NPL4-like protein 2 (At2g47970), Arabidopsis thaliana [O82264]

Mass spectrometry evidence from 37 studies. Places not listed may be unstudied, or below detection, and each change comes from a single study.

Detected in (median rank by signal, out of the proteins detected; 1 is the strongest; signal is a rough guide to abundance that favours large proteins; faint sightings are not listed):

  seed: no. 940 of 7800 (1 study)
  cell suspension culture: no. 1100 of 4800 (1 study)
  cultured cells: no. 1300 of 3500 (3 studies, 740 to 4000)
  leaf epidermis (Arabidopsis thaliana with Fusarium graminearum): no. 1700 of 3600 (1 study)
  leaf: no. 1700 of 3500 (4 studies, 1500 to 2100)
  seedling: no. 2100 of 4700 (13 studies, middle half 2000 to 2200)
  leaf epidermis: no. 1800 of 3700 (1 study)
  root: no. 2400 of 6200 (4 studies, 950 to 4900)
  whole plant: no. 2200 of 4600 (5 studies, 1300 to 3500)
  rosette: no. 2100 of 4000 (2 studies, 1500 to 2800)
  mature pollen: no. 2100 of 3700 (1 study)
  shoot: no. 2700 of 4400 (3 studies, 1600 to 2900)

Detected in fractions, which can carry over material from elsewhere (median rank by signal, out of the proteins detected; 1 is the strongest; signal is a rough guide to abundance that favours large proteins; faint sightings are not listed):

  cell suspension culture, soluble fraction: no. 700 of 6000 (1 study)
  seed, monosomes: no. 940 of 6300 (1 study)
  seed, polysomes: no. 930 of 5300 (1 study)
  hypocotyl, cytosol: no. 880 of 2900 (1 study)

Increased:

  imbibed (48 h) vs after-ripened seeds, monosomal fraction — seeds of Arabidopsis thaliana accession Cvi-0 — 1.8x (n=3)
  Cvi-0 vs Col-0, imbibed seeds, monosomal fraction — seeds of Arabidopsis thaliana accession Cvi-0 vs seeds of Arabidopsis thaliana accession Col-0 — 2.6x (n=3)
  Cvi-0 vs Col-0, imbibed seeds, polysomal fraction — seeds of Arabidopsis thaliana accession Cvi-0 vs seeds of Arabidopsis thaliana accession Col-0 — 2.1x (n=3)
  bpg2 mutant with heterozygous uS10c deletion vs wild type — 3-day-old Arabidopsis thaliana seedlings — 1.6x (n=3)
  150 mM NaCl for 2 days vs untreated, in Col-0 — seedlings of Arabidopsis thaliana Col-0 — 1.9x (n=3)
  nitrogen starvation vs control with nitrogen, in atg7 knockout — Arabidopsis thaliana plants — 1.5x (n=4)

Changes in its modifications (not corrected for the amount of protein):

  S104 phosphorylation (O82264): phosphate vs phosphate-starved — Arabidopsis thaliana suspension cell cultures — 11x higher (n=4)
  S104 phosphorylation (O82264): phosphate vs phosphite — Arabidopsis thaliana suspension cell cultures — 3.6x higher (n=3)
  S92 phosphorylation (O82264): phosphate vs phosphate-starved — Arabidopsis thaliana suspension cell cultures — 16x higher (n=4)
  S92 phosphorylation (O82264): phosphite vs phosphate-starved — Arabidopsis thaliana suspension cell cultures — 3.2x higher (n=3)
  S92 phosphorylation (O82264): phosphate vs phosphite — Arabidopsis thaliana suspension cell cultures — 4.6x higher (n=3)